## C4B63_6g588, Peptidyl-prolyl cis-trans isomerase in Trypanosoma cruzi

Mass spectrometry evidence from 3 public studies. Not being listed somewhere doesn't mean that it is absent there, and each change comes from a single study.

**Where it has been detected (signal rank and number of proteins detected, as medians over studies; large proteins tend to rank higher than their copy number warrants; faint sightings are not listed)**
  cultured cells (Trypanosoma cruzi with Rattus norvegicus); rank 480 of 3100 (1 study)
  cultured cells; rank 510 of 3200 (1 study)
  trypomastigotes; rank 430 of 2300 (1 study)

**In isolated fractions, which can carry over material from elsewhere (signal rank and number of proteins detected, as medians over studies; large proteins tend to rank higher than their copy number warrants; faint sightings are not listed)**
  cultured cells, soluble fraction; rank 330 of 2000 (1 study)